Title: klp-17 (Kinesin like protein), Caenorhabditis elegans [Q9NL51]

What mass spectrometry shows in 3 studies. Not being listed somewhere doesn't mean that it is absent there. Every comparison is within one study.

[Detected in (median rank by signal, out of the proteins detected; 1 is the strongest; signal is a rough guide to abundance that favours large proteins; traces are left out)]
  L4 larva  rank 830 of 1700 (1 study)
  whole animal  rank 1300 of 2200 (1 study)

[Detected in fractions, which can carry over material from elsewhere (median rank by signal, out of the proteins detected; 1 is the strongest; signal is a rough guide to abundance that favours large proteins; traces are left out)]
  whole-animal lysate, insoluble fraction  rank 700 of 2700 (1 study)

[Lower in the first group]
  added Sip1 vs no added chaperone — soluble fraction of lysate from non-synchronized hsp-17 deletion Caenorhabditis elegans heated at 37 °C — 1.6-fold (n=4)
  added Sip1 vs no added chaperone — insoluble fraction of lysate from non-synchronized hsp-17 deletion Caenorhabditis elegans heated at 37 °C — 1.5-fold (n=4)